## Toxoplasma gondii TGGT1_232270 histidine acid phosphatase superfamily protein

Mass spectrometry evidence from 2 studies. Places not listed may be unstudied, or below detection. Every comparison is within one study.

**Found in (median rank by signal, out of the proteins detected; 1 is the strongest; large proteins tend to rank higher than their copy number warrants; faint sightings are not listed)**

- tachyzoites [#2800 of 5300 (1 study)]

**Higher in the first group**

- iron depletion (deferoxamine) vs control — Toxoplasma gondii GT1 tachyzoites purified from infected human foreskin fibroblast cultures — 1.7x (n=3)
- 1% oxygen vs 21% oxygen, in parasites with wild-type TgPRO — Toxoplasma gondii tachyzoites (RH dKU80 background) complemented with TgPRO, grown in human fibroblasts and isolated — 1.4x (n=3)
- 1% oxygen vs 21% oxygen, in parasites with RNA-binding-deficient TgPRO mutant — Toxoplasma gondii tachyzoites (RH dKU80 background) complemented with TgPRO, grown in human fibroblasts and isolated — 1.3x (n=3)